**1700013H16Rik RIKEN cDNA 1700013H16 gene, Mus musculus**

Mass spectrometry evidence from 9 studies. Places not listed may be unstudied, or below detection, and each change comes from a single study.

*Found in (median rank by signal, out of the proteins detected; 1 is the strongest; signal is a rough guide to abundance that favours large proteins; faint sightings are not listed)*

• spermatogonia; rank 1300 of 4600 (1 study)
• testis; rank 2400 of 7200 (3 studies, 1100 to 2400)
• embryonic stem cells; rank 3500 of 5900 (2 studies, 3000 to 4000)

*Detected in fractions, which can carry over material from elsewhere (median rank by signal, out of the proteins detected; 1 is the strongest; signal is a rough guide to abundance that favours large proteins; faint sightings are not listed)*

• leptotene/zygotene spermatocytes, chromatin; rank 470 of 1700 (1 study)

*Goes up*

• NOD vs B6 strain background, in mouse embryonic stem cell lines cultured in 2i medium without feeders: 2.4× (n=9)

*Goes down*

• 48 h of epiblast-like cell induction vs untreated, in mouse embryonic stem cells (E14TG2a) differentiated towards epiblast-like cells: 1.7× (n=4)
• 72 h of epiblast-like cell induction vs untreated, in mouse embryonic stem cells (E14TG2a) differentiated towards epiblast-like cells: 4.2× (n=4)
• serum/LIF steady state vs 2iL ground state, in mouse E14Tg2a embryonic stem cells: quantified only in 2iL ground state (n=3)
• 2iL to serum/LIF for 1 day vs 2iL, in mouse E14Tg2a embryonic stem cells: 2× (n=3)
• 2iL to serum/LIF for 3 days vs 2iL, in mouse E14Tg2a embryonic stem cells: 2× (n=3)
• postnatal day 5 vs day 2, in oocytes isolated from mouse ovaries: quantified only in P2 (n=6)
• Stra8-Cre Rnu11 (U11 snRNA) knockout vs control, in testes of postnatal day 14 mice: 1.6× (n=3)

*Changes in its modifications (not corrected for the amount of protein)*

• S124 phosphorylation (Q9DAC5): 72 h of epiblast-like cell induction vs untreated, in mouse embryonic stem cells (E14TG2a) differentiated towards epiblast-like cells: 6.7× lower (n=4)